# XP_001927300.5 – A-kinase anchor protein 12, Sus scrofa

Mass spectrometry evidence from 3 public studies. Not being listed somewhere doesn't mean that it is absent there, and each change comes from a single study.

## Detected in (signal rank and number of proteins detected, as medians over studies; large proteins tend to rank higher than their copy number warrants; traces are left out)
- skeletal muscle (upper arm) [no. 640 of 1600 (1 study)]
- skeletal muscle (thigh) [no. 680 of 1700 (1 study)]
- skeletal muscle [no. 780 of 2100 (1 study)]
- heart [no. 760 of 1700 (1 study)]

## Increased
- satellite cells isolated from skeletal muscle of 3-day-old pigs and expanded in culture | differentiated vs proliferating, DMD | quantified only in DMD differentiated (n=4)